Uncharacterized protein (Tc00.1047053503669.20), Trypanosoma cruzi

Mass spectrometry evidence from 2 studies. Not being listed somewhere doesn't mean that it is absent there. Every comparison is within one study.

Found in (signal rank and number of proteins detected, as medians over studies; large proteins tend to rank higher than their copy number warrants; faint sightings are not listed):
  cultured cells  no. 1400 of 3200 (1 study)
  cultured cells (Trypanosoma cruzi with Rattus norvegicus)  no. 1800 of 3100 (1 study)
  epimastigotes  no. 3600 of 7500 (1 study)

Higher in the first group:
  Trypanosoma cruzi Sylvio X10 metacyclic trypomastigotes purified from culture vs Trypanosoma cruzi Sylvio X10 epimastigotes from axenic culture; metacyclic trypomastigotes vs epimastigotes: 2.7× (n=4)
  Trypanosoma cruzi Sylvio X10 cell culture-derived trypomastigotes from infected H9-C2 cardiomyocyte cultures vs Trypanosoma cruzi Sylvio X10 epimastigotes from axenic culture; cell-derived trypomastigotes vs epimastigotes: 1.6× (n=4)